At5g15880, At5g15880 in Arabidopsis thaliana

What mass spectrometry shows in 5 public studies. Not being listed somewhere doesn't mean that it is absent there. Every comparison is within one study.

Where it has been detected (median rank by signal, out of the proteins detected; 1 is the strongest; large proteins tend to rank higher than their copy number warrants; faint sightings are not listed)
* mature pollen  #1100 of 3700 (1 study)
* whole plant  #4900 of 10000 (1 study)
* seed  #5400 of 7800 (1 study)

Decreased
* imbibed (48 h) vs after-ripened seeds, monosomal fraction [seeds of Arabidopsis thaliana accession Cvi-0]: quantified only in Cvi AR mono (n=3)
* 150 mM NaCl for 2 days vs untreated, in Col-0 [seedlings of Arabidopsis thaliana Col-0]: 1.7× (n=3)